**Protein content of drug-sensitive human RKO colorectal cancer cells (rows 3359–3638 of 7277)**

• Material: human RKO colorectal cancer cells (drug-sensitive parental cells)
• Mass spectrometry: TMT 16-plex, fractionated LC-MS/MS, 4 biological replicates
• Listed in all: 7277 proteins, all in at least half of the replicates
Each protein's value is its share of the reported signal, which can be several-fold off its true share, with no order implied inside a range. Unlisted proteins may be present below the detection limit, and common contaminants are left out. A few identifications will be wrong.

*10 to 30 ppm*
• ABCA3 – Phospholipid-transporting ATPase ABCA3 [Q99758]
• ABCC4 – ATP-binding cassette sub-family C member 4 [O15439]
• ABHD16A – Phosphatidylserine lipase ABHD16A [O95870]
• ACBD5 – Acyl-CoA-binding domain-containing protein 5 [Q5T8D3]
• ACTR10 – Actin-related protein 10 [Q9NZ32]
• AFF1 – AF4/FMR2 family member 1 [P51825]
• AGO1 – Protein argonaute-1 [Q9UL18]
• AGPAT1 – 1-acyl-sn-glycerol-3-phosphate acyltransferase alpha [Q99943]
• AGPAT2 – 1-acyl-sn-glycerol-3-phosphate acyltransferase beta [O15120]
• AGPAT5 – 1-acyl-sn-glycerol-3-phosphate acyltransferase epsilon [Q9NUQ2]
• AKAP9 – A-kinase anchor protein 9 [Q99996]
• AKT2 – RAC-beta serine/threonine-protein kinase [P31751]
• AMFR – E3 ubiquitin-protein ligase AMFR [Q9UKV5]
• ANAPC5 – Anaphase-promoting complex subunit 5 [Q9UJX4]
• APOBEC3B – DNA dC->dU-editing enzyme APOBEC-3B [Q9UH17]
• APOOL – MICOS complex subunit MIC27 [Q6UXV4]
• ARHGAP18 – Rho GTPase-activating protein 18 [Q8N392]
• ARHGEF12 – Rho guanine nucleotide exchange factor 12 [Q9NZN5]
• ARHGEF16 – Rho guanine nucleotide exchange factor 16 [Q5VV41]
• ARL2 – ADP-ribosylation factor-like protein 2 [P36404]
• ARMC8 – Armadillo repeat-containing protein 8 [Q8IUR7]
• ARRB2 – Beta-arrestin-2 [P32121]
• ATG7 – Ubiquitin-like modifier-activating enzyme ATG7 [O95352]
• ATM – Serine-protein kinase ATM [Q13315]
• ATOX1 – Copper transport protein ATOX1 [O00244]
• ATP11C – Phospholipid-transporting ATPase IG [Q8NB49]
• ATP5F1D – ATP synthase F(1) complex subunit delta, mitochondrial [P30049]
• ATP6AP1 – V-type proton ATPase subunit S1 [Q15904]
• ATR – Serine/threonine-protein kinase ATR [Q13535]
• BAG5 – BAG family molecular chaperone regulator 5 [Q9UL15]
• BAIAP2 – BAR/IMD domain-containing adapter protein 2 [Q9UQB8]
• BAIAP2L1 – BAR/IMD domain-containing adapter protein 2-like 1 [Q9UHR4]
• BCKDHA – 2-oxoisovalerate dehydrogenase subunit alpha, mitochondrial [P12694]
• BCL2L13 – Bcl-2-like protein 13 [Q9BXK5]
• BLOC1S3 – Biogenesis of lysosome-related organelles complex 1 subunit 3 [Q6QNY0]
• BNIP1 – Vesicle transport protein SEC20 [Q12981]
• BRD8 – Bromodomain-containing protein 8 [Q9H0E9]
• BUB1B – Mitotic checkpoint serine/threonine-protein kinase BUB1 beta [O60566]
• CAB39 – Calcium-binding protein 39 [Q9Y376]
• CCDC12 – Coiled-coil domain-containing protein 12 [Q8WUD4]
• CCDC91 – Coiled-coil domain-containing protein 91 [Q7Z6B0]
• CCNA2 – Cyclin-A2 [P20248]
• CD81 – CD81 antigen [P60033]
• CDC42BPA – Serine/threonine-protein kinase MRCK alpha [Q5VT25]
• CDCA5 – Sororin [Q96FF9]
• CDYL – Chromodomain Y-like protein [Q9Y232]
• CEP170 – Centrosomal protein of 170 kDa [Q5SW79]
• CFAP298 – Cilia- and flagella-associated protein 298 [P57076]
• CHAC2 – Glutathione-specific gamma-glutamylcyclotransferase 2 [Q8WUX2]
• CHD3 – Chromodomain-helicase-DNA-binding protein 3 [Q12873]
• CHM – Rab proteins geranylgeranyltransferase component A 1 [P24386]
• CNPY2 – Protein canopy homolog 2 [Q9Y2B0]
• COG7 – Conserved oligomeric Golgi complex subunit 7 [P83436]
• COPS8 – COP9 signalosome complex subunit 8 [Q99627]
• COQ8B – Atypical kinase COQ8B, mitochondrial [Q96D53]
• COX7A2L – Cytochrome c oxidase subunit 7A2-like, mitochondrial [O14548]
• CST3 – Cystatin-C [P01034]
• CTDP1 – RNA polymerase II subunit A C-terminal domain phosphatase [Q9Y5B0]
• CWF19L2 – CWF19-like protein 2 [Q2TBE0]
• DBI – Acyl-CoA-binding protein [P07108]
• DCAF7 – DDB1- and CUL4-associated factor 7 [P61962]
• DCUN1D5 – DCN1-like protein 5 [Q9BTE7]
• DDB2 – DNA damage-binding protein 2 [Q92466]
• DEF6 – Differentially expressed in FDCP 6 homolog [Q9H4E7]
• DHX57 – Putative ATP-dependent RNA helicase DHX57 [Q6P158]
• DNAJB14 – DnaJ homolog subfamily B member 14 [Q8TBM8]
• DPF2 – Zinc finger protein ubi-d4 [Q92785]
• DPH7 – Diphthine methyltransferase [Q9BTV6]
• DR1 – Protein Dr1 [Q01658]
• DUSP11 – RNA/RNP complex-1-interacting phosphatase [O75319]
• DUSP23 – Dual specificity protein phosphatase 23 [Q9BVJ7]
• DUSP3 – Dual specificity protein phosphatase 3 [P51452]
• ECE1 – Endothelin-converting enzyme 1 [P42892]
• ELP4 – Elongator complex protein 4 [Q96EB1]
• ENTPD2 – Ectonucleoside triphosphate diphosphohydrolase 2 [Q9Y5L3]
• EP400 – E1A-binding protein p400 [Q96L91]
• EPN2 – Epsin-2 [O95208]
• EPS15 – Epidermal growth factor receptor substrate 15 [P42566]
• ERI1 – 3'-5' exoribonuclease 1 [Q8IV48]
• ERLEC1 – Endoplasmic reticulum lectin 1 [Q96DZ1]
• EXOC6 – Exocyst complex component 6 [Q8TAG9]
• FAM118B – Protein FAM118B [Q9BPY3]
• FANCD2 – Fanconi anemia group D2 protein [Q9BXW9]
• FCF1 – rRNA-processing protein FCF1 homolog [Q9Y324]
• FKBP9 – Peptidyl-prolyl cis-trans isomerase FKBP9 [O95302]
• FMC1 – Protein FMC1 homolog [Q96HJ9]
• FN3KRP – Ketosamine-3-kinase [Q9HA64]
• GAR1 – H/ACA ribonucleoprotein complex subunit 1 [Q9NY12]
• GBA1 – Lysosomal acid glucosylceramidase [P04062]
• GDAP1 – Ganglioside-induced differentiation-associated protein 1 [Q8TB36]
• GGA1 – ADP-ribosylation factor-binding protein GGA1 [Q9UJY5]
• GIGYF1 – GRB10-interacting GYF protein 1 [O75420]
• GK – Glycerol kinase [P32189]
• GLYR1 – Cytokine-like nuclear factor N-PAC [Q49A26]
• GNPDA2 – Glucosamine-6-phosphate deaminase 2 [Q8TDQ7]
• GOLPH3 – Golgi phosphoprotein 3 [Q9H4A6]
• GPATCH11 – G patch domain-containing protein 11 [Q8N954]
• GSTM3 – Glutathione S-transferase Mu 3 [P21266]
• GTF2H4 – General transcription factor IIH subunit 4 [Q92759]
• HAUS3 – HAUS augmin-like complex subunit 3 [Q68CZ6]
• HAUS8 – HAUS augmin-like complex subunit 8 [Q9BT25]
• HDAC2 – Histone deacetylase 2 [Q92769]
• HDDC2 – 5'-deoxynucleotidase HDDC2 [Q7Z4H3]
• HDHD2 – Haloacid dehalogenase-like hydrolase domain-containing protein 2 [Q9H0R4]
• HEXIM1 – Protein HEXIM1 [O94992]
• HMG20A – High mobility group protein 20A [Q9NP66]
• HRAS – GTPase HRas [P01112]
• HS1BP3 – HCLS1-binding protein 3 [Q53T59]
• IBA57 – Iron-sulfur cluster assembly factor IBA57, mitochondrial [Q5T440]
• IGBP1 – Immunoglobulin-binding protein 1 [P78318]
• IL13RA2 – Interleukin-13 receptor subunit alpha-2 [Q14627]
• INCENP – Inner centromere protein [Q9NQS7]
• INTS2 – Integrator complex subunit 2 [Q9H0H0]
• ITPK1 – Inositol-tetrakisphosphate 1-kinase [Q13572]
• JPT1 – Jupiter microtubule associated homolog 1 [Q9UK76]
• KCTD15 – BTB/POZ domain-containing protein KCTD15 [Q96SI1]
• KCTD5 – BTB/POZ domain-containing protein KCTD5 [Q9NXV2]
• KIAA2013 – Uncharacterized protein KIAA2013 [Q8IYS2]
• KIF13B – Kinesin-like protein KIF13B [Q9NQT8]
• KIF15 – Kinesin-like protein KIF15 [Q9NS87]
• KIF7 – Kinesin-like protein KIF7 [Q2M1P5]
• LAMTOR1 – Ragulator complex protein LAMTOR1 [Q6IAA8]
• LAMTOR3 – Ragulator complex protein LAMTOR3 [Q9UHA4]
• LEO1 – RNA polymerase-associated protein LEO1 [Q8WVC0]
• LIMD1 – LIM domain-containing protein 1 [Q9UGP4]
• LIN7C – Protein lin-7 homolog C [Q9NUP9]
• LRCH3 – DISP complex protein LRCH3 [Q96II8]
• LSM8 – U6 snRNA-associated Sm-like protein LSm8 [O95777]
• MAN1A2 – Mannosyl-oligosaccharide 1,2-alpha-mannosidase IB [O60476]
• MAP1LC3B2 – Microtubule-associated protein 1 light chain 3 beta 2 [A6NCE7]
• MAP3K7 – Mitogen-activated protein kinase kinase kinase 7 [O43318]
• MCUR1 – Mitochondrial calcium uniporter regulator 1 [Q96AQ8]
• MEAK7 – MTOR-associated protein MEAK7 [Q6P9B6]
• MED1 – Mediator of RNA polymerase II transcription subunit 1 [Q15648]
• MED12 – Mediator of RNA polymerase II transcription subunit 12 [Q93074]
• METTL26 – Methyltransferase-like 26 [Q96S19]
• MGMT – Methylated-DNA--protein-cysteine methyltransferase [P16455]
• MIDEAS – Mitotic deacetylase-associated SANT domain protein [Q6PJG2]
• MLYCD – Malonyl-CoA decarboxylase, mitochondrial [O95822]
• MORC2 – ATPase MORC2 [Q9Y6X9]
• MRPL12 – Large ribosomal subunit protein bL12m [P52815]
• MRPL58 – Large ribosomal subunit protein mL62 [Q14197]
• MRPS16 – Small ribosomal subunit protein bS16m [Q9Y3D3]
• MRPS18B – Small ribosomal subunit protein mS40 [Q9Y676]
• MSTO1 – Protein misato homolog 1 [Q9BUK6]
• MTMR9 – Myotubularin-related protein 9 [Q96QG7]
• MTX2 – Metaxin-2 [O75431]
• MYD88 – Myeloid differentiation primary response protein MyD88 [Q99836]
• NCKIPSD – NCK-interacting protein with SH3 domain [Q9NZQ3]
• NDUFAF7 – Protein arginine methyltransferase NDUFAF7, mitochondrial [Q7L592]
• NDUFB7 – NADH dehydrogenase [ubiquinone] 1 beta subcomplex subunit 7 [P17568]
• NEDD1 – Protein NEDD1 [Q8NHV4]
• NEK9 – Serine/threonine-protein kinase Nek9 [Q8TD19]
• NEMP1 – Nuclear envelope integral membrane protein 1 [O14524]
• NEURL4 – Neuralized-like protein 4 [Q96JN8]
• NFXL1 – NF-X1-type zinc finger protein NFXL1 [Q6ZNB6]
• NHEJ1 – Non-homologous end-joining factor 1 [Q9H9Q4]
• NOC4L – Nucleolar complex protein 4 homolog [Q9BVI4]
• NT5DC3 – 5'-nucleotidase domain-containing protein 3 [Q86UY8]
• NUDT16 – U8 snoRNA-decapping enzyme [Q96DE0]
• NUDT2 – Bis(5'-nucleosyl)-tetraphosphatase [asymmetrical] [P50583]
• NUP160 – Nuclear pore complex protein Nup160 [Q12769]
• OSTF1 – Osteoclast-stimulating factor 1 [Q92882]
• OTUD7B – OTU domain-containing protein 7B [Q6GQQ9]
• OTULIN – Ubiquitin thioesterase otulin [Q96BN8]
• PAAF1 – Proteasomal ATPase-associated factor 1 [Q9BRP4]
• PAK4 – Serine/threonine-protein kinase PAK 4 [O96013]
• PANK4 – 4'-phosphopantetheine phosphatase [Q9NVE7]
• PARP2 – Poly [ADP-ribose] polymerase 2 [Q9UGN5]
• PDE6D – Retinal rod rhodopsin-sensitive cGMP 3',5'-cyclic phosphodiesterase subunit delta [O43924]
• PFKFB3 – 6-phosphofructo-2-kinase/fructose-2,6-bisphosphatase 3 [Q16875]
• PHACTR2 – Phosphatase and actin regulator 2 [O75167]
• PHKA1 – Phosphorylase b kinase regulatory subunit alpha, skeletal muscle isoform [P46020]
• PHKB – Phosphorylase b kinase regulatory subunit beta [Q93100]
• PHKG2 – Phosphorylase b kinase gamma catalytic chain, liver/testis isoform [P15735]
• PIKFYVE – 1-phosphatidylinositol 3-phosphate 5-kinase [Q9Y2I7]
• PINX1 – PIN2/TERF1-interacting telomerase inhibitor 1 [Q96BK5]
• PISD – Phosphatidylserine decarboxylase proenzyme, mitochondrial [Q9UG56]
• PLBD2 – Putative phospholipase B-like 2 [Q8NHP8]
• PLIN2 – Perilipin-2 [Q99541]
• POLD3 – DNA polymerase delta subunit 3 [Q15054]
• POLR2L – DNA-directed RNA polymerases I, II, and III subunit RPABC5 [P62875]
• POLR3A – DNA-directed RNA polymerase III subunit RPC1 [O14802]
• POLR3GL – DNA-directed RNA polymerase III subunit RPC7-like [Q9BT43]
• POM121 – Nuclear envelope pore membrane protein POM 121 [Q96HA1]
• PPIL2 – RING-type E3 ubiquitin-protein ligase PPIL2 [Q13356]
• PRPF18 – Pre-mRNA-splicing factor 18 [Q99633]
• PTBP2 – Polypyrimidine tract-binding protein 2 [Q9UKA9]
• PTCD1 – Pentatricopeptide repeat-containing protein 1, mitochondrial [O75127]
• PTP4A2 – Protein tyrosine phosphatase type IVA 2 [Q12974]
• PTPN7 – Tyrosine-protein phosphatase non-receptor type 7 [P35236]
• PTRH1 – Peptidyl-tRNA hydrolase [Q86Y79]
• QPCTL – Glutaminyl-peptide cyclotransferase-like protein [Q9NXS2]
• QSER1 – Glutamine and serine-rich protein 1 [Q2KHR3]
• RAB8B – Ras-related protein Rab-8B [Q92930]
• RAI14 – Ankycorbin [Q9P0K7]
• RALBP1 – RalA-binding protein 1 [Q15311]
• RBM7 – RNA-binding protein 7 [Q9Y580]
• RBX1 – E3 ubiquitin-protein ligase RBX1 [P62877]
• RDH11 – Retinol dehydrogenase 11 [Q8TC12]
• RDH13 – Retinol dehydrogenase 13 [Q8NBN7]
• RECQL5 – ATP-dependent DNA helicase Q5 [O94762]
• REEP4 – Receptor expression-enhancing protein 4 [Q9H6H4]
• REPIN1 – DNA-binding protein REPIN1 [Q9BWE0]
• RETREG3 – Reticulophagy regulator 3 [Q86VR2]
• RETSAT – All-trans-retinol 13,14-reductase [Q6NUM9]
• RING1 – E3 ubiquitin-protein ligase RING1 [Q06587]
• RIPOR1 – Rho family-interacting cell polarization regulator 1 [Q6ZS17]
• RNASEH2C – Ribonuclease H2 subunit C [Q8TDP1]
• RNF214 – RING finger protein 214 [Q8ND24]
• RPLP1 – Large ribosomal subunit protein P1 [P05386]
• RWDD1 – RWD domain-containing protein 1 [Q9H446]
• S100A10 – Protein S100-A10 [P60903]
• SAMD9 – Sterile alpha motif domain-containing protein 9 [Q5K651]
• SAPCD2 – Suppressor APC domain-containing protein 2 [Q86UD0]
• SCRN2 – Secernin-2 [Q96FV2]
• SEC11C – Signal peptidase complex catalytic subunit SEC11C [Q9BY50]
• SENP3 – Sentrin-specific protease 3 [Q9H4L4]
• SEPTIN3 – Neuronal-specific septin-3 [Q9UH03]
• SEPTIN6 – Septin-6 [Q14141]
• SESN2 – Sestrin-2 [P58004]
• SH3BP1 – SH3 domain-binding protein 1 [Q9Y3L3]
• SH3PXD2B – SH3 and PX domain-containing protein 2B [A1X283]
• SHKBP1 – SH3KBP1-binding protein 1 [Q8TBC3]
• SHOC2 – Leucine-rich repeat protein SHOC-2 [Q9UQ13]
• SIL1 – Nucleotide exchange factor SIL1 [Q9H173]
• SLAIN2 – SLAIN motif-containing protein 2 [Q9P270]
• SLC25A20 – Mitochondrial carnitine/acylcarnitine carrier protein [O43772]
• SLC7A5 – Large neutral amino acids transporter small subunit 1 [Q01650]
• SMC5 – Structural maintenance of chromosomes protein 5 [Q8IY18]
• SMG6 – Telomerase-binding protein EST1A [Q86US8]
• SNRPD1 – Small nuclear ribonucleoprotein Sm D1 [P62314]
• SNTB2 – Beta-2-syntrophin [Q13425]
• SNX8 – Sorting nexin-8 [Q9Y5X2]
• SPAST – Spastin [Q9UBP0]
• SPG7 – Mitochondrial inner membrane m-AAA protease component paraplegin [Q9UQ90]
• SPTBN5 – Spectrin beta chain, non-erythrocytic 5 [Q9NRC6]
• SPTY2D1 – Protein SPT2 homolog [Q68D10]
• SSU72 – RNA polymerase II subunit A C-terminal domain phosphatase SSU72 [Q9NP77]
• STAMBPL1 – AMSH-like protease [Q96FJ0]
• STK3 – Serine/threonine-protein kinase 3 [Q13188]
• SYF2 – Pre-mRNA-splicing factor SYF2 [O95926]
• TAF2 – Transcription initiation factor TFIID subunit 2 [Q6P1X5]
• TBCE – Tubulin-specific chaperone E [Q15813]
• TDP2 – Tyrosyl-DNA phosphodiesterase 2 [O95551]
• TEFM – Transcription elongation factor, mitochondrial [Q96QE5]
• TERF2IP – Telomeric repeat-binding factor 2-interacting protein 1 [Q9NYB0]
• TK1 – Thymidine kinase, cytosolic [P04183]
• TMEM102 – Transmembrane protein 102 [Q8N9M5]
• TMEM205 – Transmembrane protein 205 [Q6UW68]
• TMEM30A – Cell cycle control protein 50A [Q9NV96]
• TMX2 – Thioredoxin-related transmembrane protein 2 [Q9Y320]
• TNPO2 – Transportin-2 [O14787]
• TOMM7 – Mitochondrial import receptor subunit TOM7 homolog [Q9P0U1]
• TOPBP1 – DNA topoisomerase 2-binding protein 1 [Q92547]
• TRIM65 – E3 ubiquitin-protein ligase TRIM65 [Q6PJ69]
• TRMT1L – tRNA (guanine(27)-N(2))-dimethyltransferase [Q7Z2T5]
• TRMT2A – tRNA (uracil-5-)-methyltransferase homolog A [Q8IZ69]
• TRUB1 – Pseudouridylate synthase TRUB1 [Q8WWH5]
• TSC1 – Hamartin [Q92574]
• TSSC4 – U5 small nuclear ribonucleoprotein TSSC4 [Q9Y5U2]
• TTC38 – Tetratricopeptide repeat protein 38 [Q5R3I4]
• TTC39C – Tetratricopeptide repeat protein 39C [Q8N584]
• TTC5 – Tetratricopeptide repeat protein 5 [Q8N0Z6]
• TUBB4A – Tubulin beta-4A chain [P04350]
• TXNRD2 – Thioredoxin reductase 2, mitochondrial [Q9NNW7]
• UBE2O – (E3-independent) E2 ubiquitin-conjugating enzyme [Q9C0C9]
• UGT8 – 2-hydroxyacylsphingosine 1-beta-galactosyltransferase [Q16880]
• UNG – Uracil-DNA glycosylase [P13051]
• USP19 – Ubiquitin carboxyl-terminal hydrolase 19 [O94966]
• VPS13A – Intermembrane lipid transfer protein VPS13A [Q96RL7]
• VPS26B – Vacuolar protein sorting-associated protein 26B [Q4G0F5]
• VPS52 – Vacuolar protein sorting-associated protein 52 homolog [Q8N1B4]
• WDR37 – WD repeat-containing protein 37 [Q9Y2I8]
• WIPF2 – WAS/WASL-interacting protein family member 2 [Q8TF74]
• XPC – DNA repair protein complementing XP-C cells [Q01831]
• XPOT – Exportin-T [O43592]
• YAP1 – Transcriptional coactivator YAP1 [P46937]
• ZC3H7A – Zinc finger CCCH domain-containing protein 7A [Q8IWR0]
• ZNF672 – Zinc finger protein 672 [Q499Z4]